# Toxoplasma gondii Putative anonymous antigen-1 (TGGT1_312630) [S7W1P0]

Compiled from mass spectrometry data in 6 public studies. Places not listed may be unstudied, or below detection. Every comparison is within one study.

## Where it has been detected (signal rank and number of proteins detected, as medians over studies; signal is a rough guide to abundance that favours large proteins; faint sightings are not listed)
- tachyzoites	rank 47 of 4400 (3 studies, 10 to 84)
- cultured cells	rank 39 of 2600 (1 study)

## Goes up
- Toxoplasma gondii infection vs uninfected [cultured human cells]: 2.1× (n=6)

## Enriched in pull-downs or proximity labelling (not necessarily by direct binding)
- FRM1-TurboID biotinylation vs parental strain without TurboID [streptavidin pull-downs from Toxoplasma gondii RH tachyzoites grown in human fibroblasts]: 66× (n=3)